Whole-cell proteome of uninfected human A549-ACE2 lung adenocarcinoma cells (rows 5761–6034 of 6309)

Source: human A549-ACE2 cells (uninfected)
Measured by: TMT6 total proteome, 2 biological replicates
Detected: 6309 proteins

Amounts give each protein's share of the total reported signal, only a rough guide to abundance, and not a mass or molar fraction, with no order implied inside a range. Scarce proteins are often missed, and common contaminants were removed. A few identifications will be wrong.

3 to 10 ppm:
A0A1W2PQ13 Major facilitator superfamily domain containing 14A
A0A286YET3 GDP-D-glucose phosphorylase 1
ABCB5
ABCC5
ABHD4
ADAT1
AFF1
AGAP1
AGGF1
ALKBH1
ALKBH6
ALKBH7
AMMECR1
AMOTL1
AMOTL2
ANKRD11
ANKRD16
ANKRD2
ANKRD27
ANKRD50
ANKS1A
ANXA10
ARHGEF17
ARSA
ASB1
ATAD2B
ATG14
ATP11A
ATXN1L
BORCS6
C20orf27
CACNA1A
CAPN15
CCDC102A
CCDC117
CCDC71L
CCDC9B
CCP110
CDCA3
CDK4
CDKN1B
CENPO
CEP120
CEP83
CERS6
CHCHD2P9
CHD6
CHD7
CHPF2
CHST14
CHSY1
CIZ1
CKB
CLK1
CLN5
CNNM2
CNOT6L
CNPY4
COMTD1
CPEB4
CSPP1
CSTF2T
CTBS
CYBC1
DDAH2
DDX58
DHCR24
DHRSX
DIP2C
DIXDC1
DNAAF2
DNAJC17
DNASE1L1
DOCK11
DUSP11
ECSIT
EFR3A
EHD3
EIF2AK4
ELP6
EPC2
ERCC6
EXO1
FAAP100
FAM117B
FAM118B
FAM177A1
FAM204A
FBXO30
FBXO6
FGFR1OP2
FHIP2B
FOXJ2
FOXP4
FYTTD1
GFER
GFOD2
GNB1L
GNB4
GPATCH11
GPSM1
GPX2
GRB10
GSTCD
GTPBP2
GZF1
HECW1
HNF1A
HYCC1
HYKK
IFRD2
IFT70B
INPP5B
ITM2B
JADE1
JPT1
KANK1
KCTD12
KDM4A
KDM5A
KGD4
KNL1
LAMTOR1
LCOR
LENG9
LRATD2
LRIF1
LRRC7
LRRC8E
LYRM7
MAPKAPK3
MAST2
MAZ
MBOAT2
MED20
METTL15
METTL18
MGLL
MITF
MKRN1
MLPH
MOCOS
MRFAP1
MRPL51
MTFMT
MUS81
NAAA
NEK3
NGEF
NIBAN1
NKTR
NOCT
NQO2
NR2F6
NRDE2
NUBP1
NUDT16
OAS1
OGFOD3
OPHN1
OSBPL1A
OSBPL5
PACC1
PDE3B
PGGT1B
PHACTR2
PHF12
PHF20
PHKG2
PHLPP1
PICK1
PIKFYVE
PIP4P2
PLAUR
PLCD1
PMM1
POLR2L
POMGNT1
POMT1
PPP3CC
PRKCQ
PRR11
PTK2B
PTOV1
RAD51
RASSF7
RBM20
RBMX2
RELB
RETREG2
RIDA
RIN1
RPP25L
RSAD1
RUNDC1
SAC3D1
SCAI
SDHAF4
SEC14L1
SEMA4C
SEMA4G
SENP1
SERINC5
SETMAR
SHROOM1
SIGMAR1
SIRT3
SKA1
SKP2
SLC25A40
SLC35F2
SLC38A7
SLC9A7
SLFN5
SMARCD3
SMCO4
SNAPC1
SNTB1
SNX18
SPICE1
SSH1
STK32C
STRIP2
STX16
SYPL1
TBC1D8
TBL1X
TCEAL1
TFAP2A
TFB1M
TFE3
TIGD2
TLCD1
TM4SF20
TMEM102
TMEM104
TMEM263
TMEM87B
TMEM94
TNFRSF10A
TNIP2
TNKS
TNS4
TPGS1
TPRN
TRAF4
TRIM38
TRPT1
TUT1
TXNDC15
UBE2V2
UBQLN1
UBXN2B
UPRT
UQCC4
USP1
USP46
VEZF1
WASH3P
WDFY3
WDR20
WNK2
YRDC
ZBTB10
ZBTB21
ZCCHC3
ZFHX3
ZFYVE1
ZNF280D
ZNF292
ZNF507
ZNF644
ZNF652
ZNRD2